# TG 18:1_16:2_18:1

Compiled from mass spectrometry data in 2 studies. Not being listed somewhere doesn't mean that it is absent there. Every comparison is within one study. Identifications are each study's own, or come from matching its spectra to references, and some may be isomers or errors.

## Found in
- blood plasma (Homo sapiens): 1 study
- lung (Mus musculus): 1 study
- lung (Mus musculus with Mycobacterium tuberculosis): 1 study

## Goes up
- blood plasma of adult human donors | diabetic kidney disease vs healthy control | 1.5-fold (n=15)

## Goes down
- lung of adult female BALB/c mice | 12 weeks after Mycobacterium tuberculosis infection vs uninfected | 3.3-fold (n=5)